# Mus musculus Sdr39u1 (Epimerase family protein SDR39U1)

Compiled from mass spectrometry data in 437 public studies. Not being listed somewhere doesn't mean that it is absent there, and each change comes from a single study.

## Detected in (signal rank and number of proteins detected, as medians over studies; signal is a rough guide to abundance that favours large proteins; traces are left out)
- skeletal muscle fibers: rank 290 of 1800 (1 study)
- left ventricle: rank 500 of 4700 (6 studies, 280 to 1200)
- kidney tubules: rank 610 of 6100 (2 studies, 550 to 660)
- type II pneumocytes: rank 310 of 1600 (1 study)
- heart left ventricle: rank 520 of 3200 (6 studies, 390 to 830)
- sperm: rank 620 of 4200 (3 studies, 440 to 1400)
- right ventricle: rank 730 of 4800 (4 studies, 280 to 1300)
- cardiomyocytes: rank 460 of 1800 (3 studies, 380 to 1600)
- heart infarct border zone: rank 610 of 2900 (1 study)
- extensor digitorum longus muscle: rank 670 of 3400 (2 studies, 500 to 850)
- pancreatic islets: rank 910 of 5700 (6 studies, 690 to 2400)
- gonadal adipose tissue: rank 980 of 6400 (1 study)
- heart: rank 740 of 3400 (36 studies, middle half 540 to 920)
- right atrium: rank 970 of 5500 (2 studies, 330 to 1600)
- soleus muscle: rank 860 of 4200 (7 studies, 460 to 1000)
- left atrium: rank 970 of 5300 (2 studies, 340 to 1600)
- dentate gyrus: rank 950 of 4700 (1 study)
- brown adipose tissue: rank 920 of 4300 (11 studies, middle half 590 to 980)
- skeletal muscle: rank 830 of 3300 (15 studies, middle half 630 to 1300)
- kidney: rank 1000 of 5100 (27 studies, middle half 690 to 1500)
- round spermatids: rank 1100 of 6100 (2 studies, 1100 to 1200)
- quadriceps muscle: rank 840 of 3100 (3 studies, 280 to 1100)
- tibialis anterior muscle: rank 680 of 2000 (3 studies, 400 to 940)
- small intestine: rank 1300 of 6900 (1 study)
- gastrocnemius muscle: rank 870 of 3100 (6 studies, 790 to 1200)
- Neuro-2a cells: rank 1400 of 6900 (3 studies, 1400 to 2900)
- hypothalamus: rank 1400 of 6200 (6 studies, 1100 to 2100)
- NSC-34 cells: rank 1400 of 6300 (1 study)
- triceps brachii muscle: rank 800 of 2000 (1 study)
- adipose tissue: rank 1500 of 6500 (1 study)
- large intestine: rank 1600 of 7300 (1 study)
- spinal cord: rank 1200 of 3500 (3 studies, 720 to 2300)
- pancreas: rank 1800 of 7400 (2 studies, 1400 to 2200)
- stomach: rank 1800 of 7700 (3 studies, 1200 to 3400)
- neural retina: rank 1700 of 6200 (2 studies, 1400 to 1900)
- thoracic aorta: rank 1900 of 7900 (1 study)
- muscle: rank 1300 of 3500 (2 studies, 940 to 1700)
- kidney glomerulus: rank 2100 of 8800 (1 study)
- mIMCD3 cells: rank 1700 of 5400 (1 study)
- intestinal epithelial cells: rank 2000 of 7300 (1 study)
- naive CD4+ T cells: rank 1400 of 3800 (3 studies, 1100 to 1600)
- nucleus accumbens: rank 1700 of 5400 (1 study)
- cortex: rank 1800 of 5400 (2 studies, 900 to 2700)
- rectus femoris muscle: rank 1300 of 2700 (1 study)
- subcutaneous white adipose tissue: rank 1900 of 6100 (3 studies, 1100 to 2000)
- ventral tegmental area: rank 1400 of 3200 (1 study)
- aortic root: rank 1200 of 2400 (1 study)
- prefrontal cortex: rank 2000 of 6200 (3 studies, 1900 to 3100)
- forebrain: rank 2200 of 7600 (1 study)
- Purkinje cells: rank 1300 of 2600 (1 study)
- testis: rank 1900 of 5500 (8 studies, middle half 1300 to 2300)
- lens fiber cells: rank 1300 of 2400 (1 study)
- flexor digitorum brevis muscle: rank 1100 of 1700 (1 study)
- submandibular gland: rank 1600 of 3900 (1 study)
- kidney cortex: rank 1100 of 1700 (1 study)
- superior mesenteric artery: rank 1300 of 2400 (1 study)
- marginal zone B cells: rank 1900 of 4900 (1 study)
- brain: rank 2000 of 5800 (34 studies, middle half 1700 to 2600)
- splenic marginal zone B cells: rank 1900 of 4900 (1 study)
- gastric epithelial cells: rank 1800 of 4400 (1 study)
- retina: rank 1800 of 4500 (11 studies, middle half 1400 to 2000)
- primary neurons: rank 2700 of 9200 (1 study)
- reprogrammed hepatocytes: rank 1800 of 3800 (1 study)
- small intestine epithelium: rank 2000 of 4900 (1 study)
- hippocampus: rank 2000 of 4800 (32 studies, middle half 1500 to 2700)
- brain endothelial cells: rank 2000 of 4900 (4 studies, 1600 to 2700)
- cultured hippocampal neurons: rank 1900 of 4400 (1 study)
- Y1 cells: rank 1700 of 3400 (1 study)
- liver-recruited macrophages: rank 2000 of 4600 (1 study)
- cerebral cortex: rank 2400 of 6500 (10 studies, middle half 2300 to 2500)
- subcutaneous adipose tissue: rank 2400 of 6200 (2 studies, 1800 to 2900)
- spleen: rank 2300 of 6000 (8 studies, middle half 2200 to 2900)
- thymus: rank 2700 of 7900 (2 studies, 2400 to 2900)
- corpus callosum: rank 2200 of 5100 (2 studies, 1700 to 2600)
- frontal cortex: rank 2200 of 5400 (2 studies, 210 to 4200)
- spleen T cells: rank 1700 of 3300 (1 study)
- CD4+ T cells: rank 2600 of 7100 (7 studies, 1500 to 2900)
- cerebellum: rank 2400 of 6300 (6 studies, 700 to 4100)
- muscle-tendon junction: rank 1800 of 3400 (1 study)
- jejunum: rank 2700 of 7600 (2 studies, 2500 to 2900)
- striatum: rank 2400 of 6100 (6 studies, 1900 to 5100)
- visceral adipose tissue: rank 2500 of 6300 (2 studies, 1800 to 3200)
- Th17 cells: rank 2400 of 6000 (1 study)
- diaphragm: rank 2500 of 6100 (1 study)
- T cells: rank 2300 of 5100 (2 studies, 1500 to 3100)
- lung fibroblasts: rank 2700 of 7100 (1 study)
- glomerulus: rank 2500 of 6100 (3 studies, 1900 to 3200)
- lung: rank 2700 of 6600 (11 studies, middle half 1900 to 3600)
- activated B cells: rank 2900 of 7800 (2 studies, 2800 to 2900)
- hepatocytes: rank 2300 of 4900 (4 studies, 320 to 4100)
- liver: rank 2500 of 5700 (53 studies, middle half 2100 to 3400)
- nucleus pulposus: rank 2100 of 4300 (1 study)
- hippocampal neurons: rank 2800 of 7300 (2 studies, 2400 to 3200)
- dorsal root ganglion: rank 3100 of 8800 (2 studies, 2600 to 3600)
- sublingual gland: rank 2100 of 3900 (1 study)
- CD8+ T cells: rank 2800 of 6700 (11 studies, middle half 2100 to 4000)
- proximal colon: rank 2600 of 5900 (1 study)
- distal colon: rank 2600 of 6000 (1 study)
- colon epithelial cells: rank 2600 of 5800 (4 studies, 1600 to 3600)
- ovary: rank 2900 of 6900 (2 studies, 1800 to 4100)
- ileum: rank 2800 of 6100 (1 study)
- thalamus: rank 3400 of 8800 (1 study)
- prostate: rank 2000 of 3100 (2 studies, 2000 to 2100)
- kidney medullary cells: rank 2400 of 4200 (1 study)
- cortical neurons: rank 3100 of 6900 (3 studies, 2300 to 4400)
- Th2 cells: rank 3200 of 7200 (2 studies, 3100 to 3200)
- cortical astrocytes: rank 3100 of 6500 (1 study)
- intestinal organoids: rank 2800 of 5300 (2 studies, 2600 to 2900)
- aorta: rank 2600 of 4400 (3 studies, 2200 to 2900)
- tendon: rank 2400 of 3600 (1 study)
- mixed forebrain culture: rank 2300 of 3300 (1 study)
- cytotoxic T cells: rank 3200 of 6600 (5 studies, 3000 to 4100)
- MH22a cells: rank 3200 of 6300 (1 study)
- colon (Mus musculus with Citrobacter rodentium): rank 2800 of 4700 (1 study)
- induced regulatory T cells: rank 2500 of 3800 (1 study)
- intestine: rank 3700 of 7800 (2 studies, 2300 to 5000)
- lymph node T cells: rank 3500 of 7000 (1 study)
- LM3 cells: rank 3200 of 5800 (1 study)
- circle of Willis: rank 2700 of 4000 (1 study)
- pancreatic cancer organoids: rank 3000 of 5100 (1 study)
- neuroblastoma tumor: rank 3900 of 8200 (2 studies, 3300 to 4400)
- LLC cells: rank 3200 of 5500 (1 study)
- B cells: rank 3500 of 6800 (2 studies, 3500 to 3600)
- colon epithelium (Mus musculus with Citrobacter rodentium): rank 3400 of 6300 (1 study)
- spleen B cells: rank 3300 of 5900 (2 studies, 3200 to 3400)
- γδT17 cells: rank 3400 of 6100 (1 study)
- colon: rank 4000 of 8200 (4 studies, 2500 to 6700)
- activated CD4+ T cells: rank 3000 of 4400 (1 study)
- olfactory bulb: rank 3500 of 5200 (2 studies, 2400 to 4600)
- fibroblasts: rank 4400 of 7900 (1 study)
- splenic red pulp macrophages: rank 4000 of 6400 (1 study)
- sciatic nerve: rank 4200 of 7000 (3 studies, 4000 to 4300)
- paw skin: rank 4200 of 6900 (2 studies, 4100 to 4400)
- bone marrow: rank 4400 of 7600 (2 studies, 3300 to 5500)
- ML-1 cells: rank 4300 of 7100 (1 study)
- astrocytes: rank 4300 of 6800 (2 studies, 3600 to 5100)
- gonadal white adipocytes: rank 4600 of 7600 (1 study)
- embryonic fibroblasts: rank 4800 of 8200 (3 studies, 650 to 5400)
- spermatogonia: rank 4600 of 7300 (1 study)
- posterior presomitic mesoderm: rank 4900 of 7400 (1 study)
- glomeruli: rank 5700 of 9700 (1 study)
- somites: rank 5000 of 7500 (1 study)
- anterior presomitic mesoderm: rank 5100 of 7500 (1 study)
- MIN6 cells: rank 5500 of 8300 (1 study)
- spinal cord macrophages: rank 5800 of 8400 (1 study)

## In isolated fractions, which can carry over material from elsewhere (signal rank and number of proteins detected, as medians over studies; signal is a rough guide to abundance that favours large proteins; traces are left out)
- brain, mitochondria: rank 170 of 1900 (1 study)
- heart left ventricle, soluble fraction: rank 280 of 3800 (1 study)
- brown adipose tissue, mitochondria: rank 440 of 4300 (1 study)
- heart, mitochondria: rank 240 of 1300 (7 studies, 200 to 370)
- gastrocnemius muscle, soluble fraction: rank 510 of 4300 (1 study)
- skeletal muscle, mitochondria: rank 280 of 1000 (1 study)
- heart, integral membranes: rank 310 of 1100 (1 study)
- heart, decellularized extracellular matrix: rank 520 of 2600 (1 study)
- kidney, mitochondria: rank 410 of 1600 (1 study)
- heart, membranes: rank 720 of 3800 (2 studies, 590 to 840)
- hippocampus, autophagic vesicles: rank 520 of 1800 (1 study)
- retina, membranes: rank 920 of 4200 (1 study)
- hippocampus, synaptosomes: rank 1300 of 8100 (1 study)
- cerebral cortex, synaptosomes: rank 1400 of 8100 (1 study)
- retina photoreceptor segments, photoreceptor segments: rank 880 of 3000 (1 study)
- brain and spinal cord, myelin: rank 1300 of 4400 (1 study)
- inferior colliculus, synaptosome-enriched P2 fraction: rank 1400 of 4700 (1 study)
- cortical neuron soma, soma: rank 1700 of 5800 (1 study)
- bone marrow, membranes: rank 2100 of 8500 (1 study)

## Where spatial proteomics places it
- mitochondrion: liver

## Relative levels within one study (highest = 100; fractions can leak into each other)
- heart mitochondria 100, brown adipose tissue mitochondria 96, kidney mitochondria 82, liver mitochondria 18
- kidney 100, brain 39, liver 19
- kidney 100, lung 49, spleen 8, thymus 3
- kidney 100, brain 43, liver 31
- heart 100, skeletal muscle 48, kidney 47, brain 22, down to bone marrow 2
- dorsal spinal cord 100, dorsal root ganglion 56, sciatic nerve 27, paw skin 26
- fractions of 4T1 cells: blebbisomes 100, motile vesicles 32, 2800 g pellet 17, large extracellular vesicles 12

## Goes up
- Ybx1 shRNA knockdown vs non-targeting shRNA [mouse Ba/F3 pro-B cells expressing JAK2 V617F]: 1.5x (n=4)
- quizartinib (24 h) vs untreated [mouse Ba/F3 cells expressing FLT3-ITD with the insertion in the juxtamembrane domain]: 1.9x (n=4)
- GATA-2 -77 enhancer mutant vs wild type [FACS-sorted blood progenitor cells from mice]: 2.6x (n=3)
- 4 weeks vs 1 week of age [brain of C57BL/6J mice]: 3.8x (n=9)
- DSS colitis day 80 vs healthy [decellularized extracellular matrix of colon from mice]: 17x (n=5)
- COX10 knockout vs wild type [gastrocnemius muscle of adult male mice]: 1.7x (n=3)
- 4 weeks vs 1 week of age [kidney of C57BL/6J mice]: 4.3x (n=10)
- DEN-induced tumor vs saline-treated liver [mitochondria isolated from liver of adult C3H/HeJ mice]: 1.6x (n=8)
- IMT vs vehicle, both on a chow diet [liver tissue of adult male C57BL/6N mice on a chow diet]: 1.5x (n=3)
- IMT vs vehicle, both on a high-fat diet [liver tissue of adult male C57BL/6N mice on a high-fat diet]: 1.9x (n=3)
- IMT vs vehicle, both on a chow diet [ultrapure mitochondria isolated from liver of adult male C57BL/6N mice on a chow diet]: 1.7x (n=3)
- IMT vs vehicle, both on a high-fat diet [ultrapure mitochondria isolated from liver of adult male C57BL/6N mice on a high-fat diet]: 1.9x (n=3)
- lanifibranor (30 mg/kg, 21 days) vs vehicle [liver of female Lal-/- (lysosomal acid lipase-deficient) mice]: 1.9x (n=4)
- liver-specific Lonp1 knockout vs wild type [liver of mice]: 2.1x (n=3)
- hepatocyte-specific Atg7 knockout vs control [cytoplasmic fraction of livers from 3-month-old C57BL/6 mice]: 2.5x
- hepatocyte Atg7 knockout with p62 S351A vs control [cytoplasmic fraction of livers from 3-month-old C57BL/6 mice]: 2.8x
- 14-week-old vs 4-week-old females [sciatic nerve of C57BL/6J mice]: 1.6x (n=3)
- zygotene vs leptotene spermatocytes [sorted male germ cells from mouse testis]: 2.1x (n=3)
- early pachytene vs zygotene spermatocytes [sorted male germ cells from mouse testis]: 3.1x (n=3)
- 4 weeks vs 1 week of age [spleen of C57BL/6J mice]: 1.7x (n=10)
- cold (5 °C) vs thermoneutral (30 °C), 3 weeks [subcutaneous white adipose tissue of male C57BL/6J mice]: 3.4x (n=5)

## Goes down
- smooth muscle Srf knockout vs Cre-negative control [whole aorta of Srf-floxed mice treated with tamoxifen]: 1.7x (n=6)
- activated vs naive [primary B cells from mouse lymph nodes]: 3x (n=3)
- anti-CD40 (40 h) vs naive [B cells purified from lymph nodes of adult C57BL/6 mice]: 2x (n=3)
- anti-CD40 + IL-4 (40 h) vs naive [B cells purified from lymph nodes of adult C57BL/6 mice]: 2.1x (n=3)
- anti-IgM (40 h) vs naive [B cells purified from lymph nodes of adult C57BL/6 mice]: 2.1x (n=3)
- anti-IgM + anti-CD40 (40 h) vs naive [B cells purified from lymph nodes of adult C57BL/6 mice]: 2.1x (n=3); this study has 2 more such comparisons
- cold (6 °C) for 24 h vs thermoneutrality (30 °C) [crude mitochondrial fraction from brown adipose tissue of adult mice]: 2.8x (n=3)
- cold (6 °C) for 3 days vs thermoneutrality (30 °C) [crude mitochondrial fraction from brown adipose tissue of adult mice]: 3.5x (n=3)
- cold (6 °C) for 7 days vs thermoneutrality (30 °C) [crude mitochondrial fraction from brown adipose tissue of adult mice]: 2.6x (n=3)
- CD3/CD28 stimulation for 48 h vs not stimulated, Foxk1 knockout [CD8+ T cells from wild-type mice]: 2.6x (n=4)
- wild-type C. rodentium-attached cells (6 dpi) vs uninfected [EpCAM+ colonic epithelial cells sorted from distal colon of C57BL/6 mice]: 1.4x (n=3)
- Usp30 knockout vs wild type, IL-2 maintained [in vitro activated cytotoxic T lymphocytes from mouse, maintained in IL-2]: 2.1x (n=4)
- Usp30 knockout vs wild type, both restimulated with anti-CD3 for 4.5 h [in vitro activated cytotoxic T lymphocytes from mouse, maintained in IL-2]: 2.2x (n=4)
- Usp30 knockout vs wild type, both restimulated with anti-CD3 for 4.5 h plus cycloheximide [in vitro activated cytotoxic T lymphocytes from mouse, maintained in IL-2]: 2.2x (n=4)
- intermittent time-restricted feeding vs ad libitum feeding, in Bdh1 knockout [mitochondria isolated from hearts of mice]: 1.5x (n=5)
- Bud23 knockout (Mck-Cre) vs Cre-negative littermate control [hearts of 26-day-old Bud23 fl/fl mice]: 1.7x (n=3)
- heterozygous Chchd10 mutant knock-in vs wild type [heart tissue of mice]: 2.2x (n=4)
- AAV wild-type Rbm20 vs PBS, in wild-type mice [hearts of mice]: 1.5x (n=4)
- differentiated (Wnt inhibition, IWP-2) vs crypt-like (Wnt stimulation, CHIR99021) [mini-gut organoids grown in Matrigel from mouse Lgr5+ intestinal stem cells]: 1.5x (n=3)
- unilateral ureteral obstruction vs sham operation [kidney of adult mice]: 14x (n=5)
- Slc6a6 (TauT) knockout vs wild type [Lin-negative leukemia stem cells sorted from spleens of leukemic mice]: 1.9x (n=5)
- SEKI melanoma xenograft cachexia vs tumour-free controls, males [liver of BALB/c nude mice]: 1.7x (n=2)
- HCC recurrence vs no recurrence [distant normal liver tissue of mice with hepatocellular carcinoma]: 1.6x (n=7)
- 24 h activation with anti-CD3/CD28 vs resting, young mice [naive CD4+ T cells purified from spleens of mice]: 1.8x (n=3)
- Pkp2 conditional knockout vs control [right ventricle of mice]: 1.8x (n=5)
- round spermatids vs late diplotene spermatocytes [sorted male germ cells from mouse testis]: 1.5x (n=3)
- smooth muscle-specific LRP1 knockout vs wild type [superior mesenteric artery of 14-week-old mice]: quantified only in wild type (n=4)
- high-fat diet vs control diet [visceral white adipose tissue of adult male C57BL/6 mice]: 2.8x (n=6)
- high-fat diet in low responders vs control diet [visceral white adipose tissue of adult male C57BL/6 mice]: 1.8x (n=6)

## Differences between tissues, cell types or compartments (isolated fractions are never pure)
- MoVes vs small EVs [extracellular vesicles from mouse 4T1 breast cancer cells]: quantified only in MoVes (n=3)
- MoVes vs large EVs [extracellular vesicles from mouse 4T1 breast cancer cells]: 2.3x higher (n=3)
- isolated brain endothelial cells vs full brain tissue [Mus musculus]: 1.7x lower (n=4)
- dorsal spinal cord vs dorsal root ganglia [Mus musculus]: 1.8x higher (n=6)
- heart vs skeletal muscle mitochondria, fed [Mus musculus mitochondria]: 1.8x lower (n=5)
- kidney vs liver [Mus musculus mitochondria]: 3.8x higher (n=5)
- kidney vs brain [Mus musculus]: 2.5x higher (n=2)
- kidney vs brain [Mus musculus]: 2.3x higher (n=2)
- kidney vs liver, ZT4 [Mus musculus nuclear extract]: 6.5x higher (n=3)
- kidney vs liver, ZT7 [Mus musculus nuclear extract]: 9x higher (n=3)
- kidney vs liver, ZT10 [Mus musculus nuclear extract]: 6.6x higher (n=3)
- left atrium vs left ventricle [heart tissue of mice]: 1.7x lower (n=3)
- liver vs heart [Mus musculus mitochondria]: 5.1x lower (n=5)
- liver vs brain [Mus musculus]: 2.1x lower (n=2)
- liver vs brain [Mus musculus]: 1.4x lower (n=2)
- lung vs kidney [Mus musculus]: 2.3x lower (n=3)
- outer nuclear layer vs photoreceptor segments, in control mice [Mus musculus]: 6.9x lower (n=6)
- thymus vs spleen [Mus musculus]: 2.9x lower (n=3)